## Short-chain fatty acids in human stool

Short-chain fatty acids were measured by gas chromatography–mass spectrometry in human stool, as part of a project on digestive-tract metabolism and diet, including meat intake. The project also compared ways of preserving stool before analysis: freezing without fixative, RNAlater or ethanol. Short-chain fatty acids are made mainly by gut bacteria fermenting dietary fibre and, for the branched-chain ones, protein.

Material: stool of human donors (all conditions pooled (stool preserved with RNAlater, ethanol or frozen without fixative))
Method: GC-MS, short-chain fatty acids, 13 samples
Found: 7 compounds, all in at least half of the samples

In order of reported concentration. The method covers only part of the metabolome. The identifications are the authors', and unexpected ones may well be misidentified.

| rank | metabolite |
| --- | --- |
| 1 | Acetic acid |
| 2 | Butyric acid |
| 3 | Propionic acid |
| 4 | Isovaleric acid |
| 5 | Valeric acid |
| 6 | Caproic acid |
| 7 | Heptanoic acid |

Acetic acid has the largest share, as is usual for products of bacterial fibre fermentation in the colon, followed by butyric and propionic acid. Isovaleric acid, which bacteria make from leucine, ranks fourth and marks protein fermentation. Samples kept under different preservation methods are combined here, and fixatives can change how well volatile acids are recovered.